== snrpg (Small nuclear ribonucleoprotein G) in Danio rerio ==

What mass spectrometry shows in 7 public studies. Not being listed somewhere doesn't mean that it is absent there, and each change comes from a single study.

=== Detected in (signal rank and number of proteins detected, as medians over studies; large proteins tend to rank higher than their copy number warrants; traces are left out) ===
- endothelial cells; rank 190 of 2000 (1 study)
- PAC2 cells; rank 1200 of 6400 (1 study)
- atrium; rank 1800 of 5300 (1 study)
- liver; rank 2000 of 5200 (1 study)
- ventricle; rank 2100 of 5000 (1 study)
- larval trunk; rank 2600 of 5700 (1 study)
- embryo; rank 2500 of 3800 (1 study)
- sperm; rank 3000 of 4700 (1 study)